Homo sapiens THRB (Thyroid hormone receptor beta) [P10828]

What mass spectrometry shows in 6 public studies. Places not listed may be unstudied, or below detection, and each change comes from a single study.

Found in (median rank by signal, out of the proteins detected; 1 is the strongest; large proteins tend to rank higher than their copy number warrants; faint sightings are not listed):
- thoracic aorta | #4700 of 6800 (1 study)
- D283 Med cells | #6200 of 9600 (1 study)

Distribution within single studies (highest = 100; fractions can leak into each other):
- HCC1187 cells 100, SK-BR-3 cells 93, MCF7 cells 81, HCC70 cells 78, down to BT-549 cells 48

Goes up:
- human NCI-H1944 lung adenocarcinoma cells; IFN-γ (48 h) vs no IFN-γ, both with PTP4A1 siRNA: 1.4× (n=3)

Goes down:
- human Huh7 hepatoma cells; 10 mM FAC with copper vs untreated: 1.5× (n=4)
- human WERI-RB1 retinoblastoma cells; etoposide-resistant WERI-ETOR vs parental WERI-RB1: 2.5× (n=5)